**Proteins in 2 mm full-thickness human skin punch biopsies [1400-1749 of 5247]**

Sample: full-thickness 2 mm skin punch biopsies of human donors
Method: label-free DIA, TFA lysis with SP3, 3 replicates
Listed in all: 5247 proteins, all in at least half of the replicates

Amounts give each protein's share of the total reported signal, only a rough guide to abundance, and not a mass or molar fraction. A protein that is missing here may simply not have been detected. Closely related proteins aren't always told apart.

| Rank | Gene | Abundance (ppm) |
| --- | --- | --- |
| 1400 | NCLN | 69 |
| 1401 | LGALSL | 69 |
| 1402 | ATP6AP1 | 69 |
| 1403 | PSAT1 | 69 |
| 1404 | MAN2A1 | 69 |
| 1405 | SEC16A | 69 |
| 1406 | CRYZL1 | 69 |
| 1407 | BAIAP2 | 69 |
| 1408 | EXPH5 | 69 |
| 1409 | SORBS1 | 69 |
| 1410 | SCD5 | 69 |
| 1411 | TACC1 | 69 |
| 1412 | RAD23A | 69 |
| 1413 | NUCB1 | 69 |
| 1414 | UQCR10 | 69 |
| 1415 | SLC12A4 | 69 |
| 1416 | CDC5L | 69 |
| 1417 | SRRM2 | 68 |
| 1418 | HNRNPUL1 | 68 |
| 1419 | ZC3HC1 | 68 |
| 1420 | RAB5B | 68 |
| 1421 | SNX2 | 68 |
| 1422 | MSH2 | 68 |
| 1423 | PSMD4 | 68 |
| 1424 | MLF2 | 68 |
| 1425 | SERPINA12 | 68 |
| 1426 | MIPEP | 68 |
| 1427 | CRISPLD2 | 68 |
| 1428 | NAGK | 68 |
| 1429 | DDOST | 68 |
| 1430 | GMPR2 | 68 |
| 1431 | TRMT5 | 68 |
| 1432 | DNM2 | 68 |
| 1433 | HSD17B4 | 68 |
| 1434 | GM2A | 68 |
| 1435 | ELP3 | 68 |
| 1436 | ABRAXAS2 | 68 |
| 1437 | ANXA8L1 | 67 |
| 1438 | ANXA3 | 67 |
| 1439 | FLOT1 | 67 |
| 1440 | NDUFAB1 | 67 |
| 1441 | SBDS | 67 |
| 1442 | RALY | 67 |
| 1443 | EFTUD2 | 67 |
| 1444 | ACAA2 | 67 |
| 1445 | CNP | 67 |
| 1446 | OSTF1 | 67 |
| 1447 | MYO6 | 67 |
| 1448 | ACAD8 | 67 |
| 1449 | DLAT | 67 |
| 1450 | HACD3 | 66 |
| 1451 | AAMDC | 66 |
| 1452 | IARS2 | 66 |
| 1453 | POLR2G | 66 |
| 1454 | PTPA | 66 |
| 1455 | RANBP3 | 66 |
| 1456 | KRT7 | 66 |
| 1457 | SDHB | 66 |
| 1458 | CAD | 66 |
| 1459 | NRAS | 66 |
| 1460 | COPS4 | 66 |
| 1461 | DNAJC8 | 65 |
| 1462 | ARHGAP17 | 65 |
| 1463 | SNRPB/SNRPN | 65 |
| 1464 | PSMC5 | 65 |
| 1465 | SEC61A1 | 65 |
| 1466 | NUFIP2 | 65 |
| 1467 | CTNNBIP1 | 65 |
| 1468 | SNRPB2 | 65 |
| 1469 | USO1 | 65 |
| 1470 | GMFB | 65 |
| 1471 | SNRPF | 65 |
| 1472 | EFHD2 | 64 |
| 1473 | UBE2Z | 64 |
| 1474 | EXOC4 | 64 |
| 1475 | M6PR | 64 |
| 1476 | PTPN6 | 64 |
| 1477 | PAXX | 64 |
| 1478 | MCAM | 64 |
| 1479 | EIF1AX | 64 |
| 1480 | SUN2 | 64 |
| 1481 | MAT2A | 64 |
| 1482 | RO60 | 64 |
| 1483 | SEPTIN11 | 64 |
| 1484 | DYNLRB1 | 64 |
| 1485 | SNRNP70 | 64 |
| 1486 | TMSB4X | 64 |
| 1487 | SETD7 | 63 |
| 1488 | SUCLA2 | 63 |
| 1489 | EXOC5 | 63 |
| 1490 | RBM12 | 63 |
| 1491 | CLDN1 | 63 |
| 1492 | KLC3 | 63 |
| 1493 | SH3GLB2 | 63 |
| 1494 | UBE2V1 | 63 |
| 1495 | PSMC6 | 63 |
| 1496 | ALDH3A1 | 63 |
| 1497 | RENBP | 63 |
| 1498 | EIF3E | 63 |
| 1499 | IGKV4-1 | 63 |
| 1500 | PSMD13 | 63 |
| 1501 | SSRP1 | 63 |
| 1502 | LSP1 | 62 |
| 1503 | NIF3L1 | 62 |
| 1504 | DAZAP1 | 62 |
| 1505 | PKN2 | 62 |
| 1506 | STAG2 | 62 |
| 1507 | PYGM | 62 |
| 1508 | LYPLA1 | 62 |
| 1509 | LAMC2 | 62 |
| 1510 | BUB3 | 62 |
| 1511 | SLC44A1 | 62 |
| 1512 | PDCD6 | 62 |
| 1513 | UPF1 | 62 |
| 1514 | AP1B1 | 62 |
| 1515 | HTATSF1 | 62 |
| 1516 | LY6D | 61 |
| 1517 | DOCK7 | 61 |
| 1518 | TXNL1 | 61 |
| 1519 | LAMA5 | 61 |
| 1520 | RETSAT | 61 |
| 1521 | AGA | 61 |
| 1522 | VPS4B | 61 |
| 1523 | LRRC57 | 61 |
| 1524 | NAPRT | 61 |
| 1525 | NUP133 | 61 |
| 1526 | PRDX4 | 61 |
| 1527 | ABCE1 | 61 |
| 1528 | DUOXA1 | 61 |
| 1529 | CPQ | 61 |
| 1530 | NAMPT | 61 |
| 1531 | HNRNPH2 | 61 |
| 1532 | CCDC80 | 61 |
| 1533 | PROM2 | 61 |
| 1534 | SRSF6 | 61 |
| 1535 | RBM8A | 60 |
| 1536 | SDF4 | 60 |
| 1537 | LRG1 | 60 |
| 1538 | PACSIN2 | 60 |
| 1539 | ANP32E | 60 |
| 1540 | NDUFB10 | 60 |
| 1541 | ACTL6A | 60 |
| 1542 | SLC25A1 | 60 |
| 1543 | RRAS | 60 |
| 1544 | NT5DC1 | 60 |
| 1545 | GAR1 | 60 |
| 1546 | RAB5A | 60 |
| 1547 | PTGR1 | 60 |
| 1548 | CHCHD3 | 60 |
| 1549 | ABI1 | 60 |
| 1550 | MARS1 | 60 |
| 1551 | CYFIP1 | 60 |
| 1552 | S100A13 | 59 |
| 1553 | U2SURP | 59 |
| 1554 | EPHX2 | 59 |
| 1555 | THY1 | 59 |
| 1556 | ABRACL | 59 |
| 1557 | GPAA1 | 59 |
| 1558 | EPS15 | 59 |
| 1559 | SAR1A | 59 |
| 1560 | COL7A1 | 59 |
| 1561 | NUP93 | 59 |
| 1562 | AP2M1 | 59 |
| 1563 | CD163 | 59 |
| 1564 | PFDN4 | 59 |
| 1565 | CRK | 59 |
| 1566 | PALM2AKAP2 | 59 |
| 1567 | ARCN1 | 59 |
| 1568 | LRRC47 | 59 |
| 1569 | PRPH | 59 |
| 1570 | GBP2 | 58 |
| 1571 | DCTN1 | 58 |
| 1572 | KYAT3 | 58 |
| 1573 | GNA11 | 58 |
| 1574 | U2AF1 | 58 |
| 1575 | C1QA | 58 |
| 1576 | ALDH6A1 | 58 |
| 1577 | MTDH | 58 |
| 1578 | EIF3D | 58 |
| 1579 | COPG1 | 58 |
| 1580 | SEC23A | 58 |
| 1581 | DPYD | 58 |
| 1582 | SNX1 | 58 |
| 1583 | CARMIL1 | 58 |
| 1584 | TMED7 | 58 |
| 1585 | NCCRP1 | 58 |
| 1586 | TARDBP | 58 |
| 1587 | ALAD | 58 |
| 1588 | YAP1 | 58 |
| 1589 | MYO1E | 57 |
| 1590 | EIF2S3 | 57 |
| 1591 | LSM3 | 57 |
| 1592 | RAB35 | 57 |
| 1593 | SEPTIN5 | 57 |
| 1594 | CFHR2 | 57 |
| 1595 | ERAP2 | 57 |
| 1596 | GANC | 57 |
| 1597 | ADIPOQ | 57 |
| 1598 | OPTN | 57 |
| 1599 | ALDH16A1 | 57 |
| 1600 | CPSF6 | 57 |
| 1601 | PSMB5 | 57 |
| 1602 | CRABP1 | 57 |
| 1603 | GDPD2 | 57 |
| 1604 | AP2S1 | 56 |
| 1605 | UBL5 | 56 |
| 1606 | TXNDC17 | 56 |
| 1607 | AIMP1 | 56 |
| 1608 | MINDY1 | 56 |
| 1609 | NFIC | 56 |
| 1610 | LAMA3 | 56 |
| 1611 | NDUFV2 | 56 |
| 1612 | SCAMP1 | 56 |
| 1613 | NDUFA4 | 56 |
| 1614 | COPS6 | 56 |
| 1615 | GPC1 | 56 |
| 1616 | GSTM2 | 56 |
| 1617 | SAA4 | 56 |
| 1618 | ADAR | 56 |
| 1619 | PDXK | 56 |
| 1620 | RBM14 | 56 |
| 1621 | UBE2K | 56 |
| 1622 | ENDOD1 | 56 |
| 1623 | SERPINB12 | 55 |
| 1624 | KPLCE | 55 |
| 1625 | KRI1 | 55 |
| 1626 | CASK | 55 |
| 1627 | C11orf68 | 55 |
| 1628 | APEH | 55 |
| 1629 | NEBL | 55 |
| 1630 | NES | 55 |
| 1631 | EIF4G2 | 55 |
| 1632 | UGDH | 55 |
| 1633 | RNPS1 | 55 |
| 1634 | PSIP1 | 55 |
| 1635 | SPAG9 | 55 |
| 1636 | MRI1 | 55 |
| 1637 | FDPS | 55 |
| 1638 | TXNDC5 | 55 |
| 1639 | SSR4 | 55 |
| 1640 | OXCT1 | 55 |
| 1641 | HCFC1 | 54 |
| 1642 | ROCK1 | 54 |
| 1643 | SERPINB9 | 54 |
| 1644 | HGS | 54 |
| 1645 | GMDS | 54 |
| 1646 | TSG101 | 54 |
| 1647 | IARS1 | 54 |
| 1648 | STX7 | 54 |
| 1649 | ELOB | 54 |
| 1650 | TP53I3 | 54 |
| 1651 | ADD1 | 54 |
| 1652 | EIF3M | 54 |
| 1653 | NAXE | 54 |
| 1654 | DDX6 | 54 |
| 1655 | HBG2 | 54 |
| 1656 | MIA2 | 54 |
| 1657 | DENR | 54 |
| 1658 | DCTN5 | 53 |
| 1659 | HYOU1 | 53 |
| 1660 | F10 | 53 |
| 1661 | DUSP3 | 53 |
| 1662 | MYH10 | 53 |
| 1663 | FMNL1 | 53 |
| 1664 | TPM3 | 53 |
| 1665 | TWF1 | 53 |
| 1666 | TBCB | 53 |
| 1667 | WASL | 53 |
| 1668 | BZW1 | 53 |
| 1669 | RBM4B | 53 |
| 1670 | ECPAS | 53 |
| 1671 | EIF2A | 53 |
| 1672 | EHD4 | 53 |
| 1673 | TOLLIP | 53 |
| 1674 | CTSC | 53 |
| 1675 | COL5A3 | 53 |
| 1676 | MCMBP | 53 |
| 1677 | ATIC | 53 |
| 1678 | MYO1B | 53 |
| 1679 | NNT | 53 |
| 1680 | PODN | 53 |
| 1681 | LMAN2 | 52 |
| 1682 | EIF4E | 52 |
| 1683 | PRRC2C | 52 |
| 1684 | TBK1 | 52 |
| 1685 | ZYX | 52 |
| 1686 | FARSB | 52 |
| 1687 | PARP10 | 52 |
| 1688 | PURB | 52 |
| 1689 | PIP5K1C | 52 |
| 1690 | ILK | 52 |
| 1691 | TIPRL | 52 |
| 1692 | NUDC | 52 |
| 1693 | ACO1 | 52 |
| 1694 | SAR1B | 52 |
| 1695 | AHCYL1 | 52 |
| 1696 | THRAP3 | 52 |
| 1697 | RPA1 | 52 |
| 1698 | ARL2 | 51 |
| 1699 | SSR3 | 51 |
| 1700 | COX6B1 | 51 |
| 1701 | RBM39 | 51 |
| 1702 | MESD | 51 |
| 1703 | ARPIN | 51 |
| 1704 | POU2F3 | 51 |
| 1705 | MACROH2A2 | 51 |
| 1706 | LSM8 | 51 |
| 1707 | COQ8A | 51 |
| 1708 | NELFE | 51 |
| 1709 | SRPRB | 51 |
| 1710 | EIF2S2 | 51 |
| 1711 | PPP3R1 | 51 |
| 1712 | MRPL37 | 51 |
| 1713 | RRBP1 | 51 |
| 1714 | SLC12A2 | 51 |
| 1715 | STX4 | 51 |
| 1716 | PLTP | 51 |
| 1717 | MAP1LC3A | 51 |
| 1718 | NTPCR | 51 |
| 1719 | SMARCC2 | 51 |
| 1720 | ECI1 | 51 |
| 1721 | ANK3 | 51 |
| 1722 | RUVBL1 | 51 |
| 1723 | IDH3A | 51 |
| 1724 | SNTB2 | 51 |
| 1725 | CD2AP | 51 |
| 1726 | IMPDH2 | 51 |
| 1727 | USP7 | 50 |
| 1728 | DOCK1 | 50 |
| 1729 | ELAVL1 | 50 |
| 1730 | POM121C | 50 |
| 1731 | VAMP2 | 50 |
| 1732 | C8B | 50 |
| 1733 | TMLHE | 50 |
| 1734 | BLOC1S5 | 50 |
| 1735 | THBS2 | 50 |
| 1736 | LAMTOR4 | 50 |
| 1737 | NSUN5 | 50 |
| 1738 | OAT | 50 |
| 1739 | LANCL2 | 50 |
| 1740 | SNX6 | 50 |
| 1741 | UQCRB | 50 |
| 1742 | CTSZ | 50 |
| 1743 | PSMB8 | 49 |
| 1744 | UBE2D3 | 49 |
| 1745 | SEC22B | 49 |
| 1746 | IST1 | 49 |
| 1747 | RANGAP1 | 49 |
| 1748 | GLRX3 | 49 |
| 1749 | SF3B3 | 49 |